## Streptococcus pyogenes glmU – Bifunctional protein GlmU [Q48UZ1]

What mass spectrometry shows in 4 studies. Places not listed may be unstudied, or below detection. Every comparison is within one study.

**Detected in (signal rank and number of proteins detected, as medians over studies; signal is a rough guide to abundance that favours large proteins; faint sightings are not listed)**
* cultured cells  #190 of 1200 (3 studies, 120 to 450)

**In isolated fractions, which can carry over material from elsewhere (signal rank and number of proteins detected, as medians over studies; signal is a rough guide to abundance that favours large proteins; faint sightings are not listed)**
* cultured cells, extracellular vesicles  #120 of 650 (1 study)

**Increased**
* human serum vs RPMI medium, 2 h, in Streptococcus pyogenes strain PS006 cells: 1.7x (n=6)